Mup20, Major urinary protein 20 in Mus musculus [Q5FW60]

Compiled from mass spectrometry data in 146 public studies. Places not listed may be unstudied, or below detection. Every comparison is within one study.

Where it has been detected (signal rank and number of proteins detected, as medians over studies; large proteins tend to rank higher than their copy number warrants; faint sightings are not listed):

urine; no. 4 of 500 (8 studies, middle half 4 to 16)
tear fluid; no. 63 of 1300 (2 studies, 48 to 78)
blood plasma; no. 120 of 460 (9 studies, middle half 120 to 190)
saliva; no. 360 of 2700 (1 study)
liver; no. 520 of 4800 (67 studies, middle half 270 to 1100)
afferent mesenteric lymph; no. 140 of 330 (1 study)
blood serum; no. 240 of 950 (2 studies, 130 to 350)
feces; no. 97 of 140 (1 study)
feces (Mus musculus with microbial community); no. 110 of 170 (1 study)
cerebrospinal fluid; no. 290 of 1200 (4 studies, 47 to 590)
brain interstitial fluid; no. 190 of 510 (1 study)
efferent mesenteric lymph; no. 200 of 350 (1 study)
hepatocytes; no. 720 of 3900 (5 studies, 230 to 4100)
synovial fluid; no. 630 of 2000 (1 study)
subcutaneous white adipose tissue; no. 1300 of 6900 (2 studies, 930 to 1700)
paw skin; no. 1700 of 6900 (2 studies, 1400 to 1900)
kidney tubules; no. 1600 of 6100 (2 studies, 1400 to 1800)
primary hepatocytes; no. 1500 of 4900 (2 studies, 170 to 2800)
kidney; no. 1600 of 5700 (15 studies, middle half 1100 to 2400)
prostate; no. 1200 of 3100 (2 studies, 1000 to 1500)
soleus muscle; no. 1600 of 5000 (3 studies, 1500 to 3500)
epididymal white adipose tissue; no. 1900 of 5500 (4 studies, 1800 to 3100)
right atrium; no. 2000 of 5500 (1 study)
left atrium; no. 2000 of 5500 (1 study)
adipose tissue; no. 2600 of 6500 (1 study)
sciatic nerve; no. 2800 of 6800 (4 studies, 2100 to 3000)
brown adipose tissue; no. 2700 of 6100 (3 studies, 2300 to 5000)
heart; no. 2600 of 4900 (5 studies, 2100 to 3200)
right ventricle; no. 2800 of 5000 (2 studies, 2800 to 2900)
visceral adipose tissue; no. 3200 of 6300 (2 studies, 1600 to 4800)
lung; no. 4100 of 9400 (2 studies, 2500 to 5700)
left ventricle; no. 3000 of 4900 (2 studies, 2800 to 3100)
subcutaneous adipose tissue; no. 4000 of 8700 (1 study)
liver sinusoidal endothelial cells; no. 3600 of 6500 (1 study)
liver-recruited macrophages; no. 3100 of 4600 (1 study)
pancreas; no. 4000 of 7400 (2 studies, 3100 to 5000)
spleen; no. 4400 of 8500 (2 studies, 3900 to 5000)
colon; no. 5000 of 7500 (1 study)
intestine; no. 5400 of 8000 (1 study)

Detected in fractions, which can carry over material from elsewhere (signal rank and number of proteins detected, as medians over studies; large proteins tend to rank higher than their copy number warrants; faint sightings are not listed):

hepatocytes, culture medium; no. 37 of 1400 (1 study)
blood serum, VLDL; no. 46 of 960 (1 study)
blood serum, LDL; no. 59 of 400 (1 study)
blood serum, HDL; no. 120 of 610 (1 study)
reprogrammed hepatocytes, culture medium; no. 240 of 1700 (1 study)
feces, extracellular proteins (Mus musculus with microbial community); no. 110 of 370 (1 study)
liver, membranes; no. 350 of 3500 (1 study)
primary hepatocytes, culture medium; no. 340 of 2900 (1 study)
liver, mitochondria; no. 370 of 2400 (3 studies, 290 to 440)

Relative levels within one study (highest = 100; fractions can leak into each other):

right atrium 100, left atrium 98, right ventricle 36, left ventricle 27
liver 100, kidney 21, brain 16
liver 100, kidney 19, brain 15
sciatic nerve 100, paw skin 94

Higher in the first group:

unilateral ureteral obstruction vs sham operation [kidney of adult mice]: 21x (n=5)
ischemia-reperfusion injury vs sham, both on control diet [kidney of male mice]: 15x (n=3)
ischemia-reperfusion injury vs sham, both on methionine-deprived diet [kidney of male mice]: 5.7x (n=3)
liver-specific Uox knockout vs control [kidney of mice with hepatocyte-specific Uox deletion and control mice]: 6.9x (n=6)
DEN-induced tumor vs saline-treated liver [mitochondria isolated from liver of adult C3H/HeJ mice]: 7.7x (n=8)
CDAHFD vs regular chow [liver of mice]: 1.6x (n=6)
4 weeks vs 1 week of age [liver of C57BL/6J mice]: quantified only in 4 weeks (n=10)
hepatocyte Tsc1 knockout with RagA GTP vs wild type [livers of adult female mice after 24 h fasting]: 5.2x (n=4)
advanced NASH (fibrotic) vs normal [liver of mice]: 1.7x (n=8)
high-fat diet, L-NAME and chronic hypoxia vs standard chow diet [right ventricle of adult mice]: 2.3x (n=4)
chronic hypoxia vs standard chow diet (normoxia) [right ventricle of adult mice]: 2.3x (n=4)

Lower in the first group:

high-fat diet vs chow diet, both without exercise [blood plasma of male C57BL/6J mice]: 1.7x (n=11)
Stab2 knockout vs wild type [blood plasma of mice]: 2.2x (n=5)
12 days after Trypanosoma brucei brucei infection vs before infection, in haptoglobin-knockout mice [blood plasma of haptoglobin-knockout mice]: 4.5x (n=3)
adenine-induced chronic kidney disease vs control diet, both vehicle-treated [blood serum of adult male C57BL/6JCrl mice]: 20x (n=5)
adenine-induced chronic kidney disease vs control diet, both vehicle-treated [tibial bone marrow of adult male C57BL/6JCrl mice]: 5.6x (n=5)
adenine-induced chronic kidney disease vs control diet, both vehicle-treated [tibial cortical bone of adult male C57BL/6JCrl mice with bone marrow removed]: 2.8x (n=5)
TGFB1 vs untreated, in wild-type hepatocytes [conditioned medium (secretome) of cultured wild-type mouse hepatocytes]: 2.4x (n=4)
methionine-deprived diet vs control diet, both after ischemia-reperfusion injury [kidney of male mice]: 4.6x (n=3)
Apc/Smad4 intestinal cancer cachexia vs wild-type littermates, males [liver of C57BL/6N-background mice]: 5.2x (n=2)
SEKI melanoma xenograft cachexia vs tumour-free controls, males [liver of BALB/c nude mice]: 5x (n=2)
CCl4 vs olive oil control [liver of male C57BL/6 mice]: 2.3x (n=3)
IMT vs vehicle, both on a chow diet [liver tissue of adult male C57BL/6N mice on a chow diet]: 2.4x (n=3)
IMT vs vehicle, both on a chow diet [ultrapure mitochondria isolated from liver of adult male C57BL/6N mice on a chow diet]: 2.5x (n=3)
IMT vs vehicle, both on a high-fat diet [ultrapure mitochondria isolated from liver of adult male C57BL/6N mice on a high-fat diet]: 2.2x (n=3)
high-fat diet vs normal chow diet [liver of adult male C57BL/6J mice]: 1.7x (n=2)
hepatocyte GR knockout vs GFP control, fed at zeitgeber time 18 [liver of adult Nr3c1 fl/fl mice]: 1.8x (n=6)
C26 tumour-bearing cachexia vs PBS control, both vehicle-treated [liver of adult male CD2F1 mice]: 8.4x (n=4)
long-acting glucagon analogue vs vehicle, chow diet [liver of mice]: 3.8x (n=4)
high-fat diet vs low-fat diet [liver of mice]: 2.2x (n=5)
high-fat diet vs control diet [subcutaneous white adipose tissue of adult male C57BL/6 mice]: 2.6x (n=6)
female vs male, in aged mice [tear fluid of C57BL/6 mice]: 2.9x (n=9)
2 weeks of hormone pellet vs before treatment [urine of mice]: 2.4x (n=8)
4 weeks of hormone pellet vs before treatment [urine of mice]: 4.1x (n=8)
8 weeks of hormone pellet vs before treatment [urine of mice]: 6.1x (n=8)

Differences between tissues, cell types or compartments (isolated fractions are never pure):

left atrium vs left ventricle [heart tissue of mice]: 3.3x higher (n=3)
lobule layer 8 vs lobule layer 1 [hepatocytes sorted by CD73 and E-cadherin from mouse liver]: 2.3x higher (n=5)
liver vs brain [Mus musculus]: 6.2x higher (n=2)
liver vs brain [Mus musculus]: 6.5x higher (n=2)
right atrium vs right ventricle [heart tissue of mice]: 2.8x higher (n=3)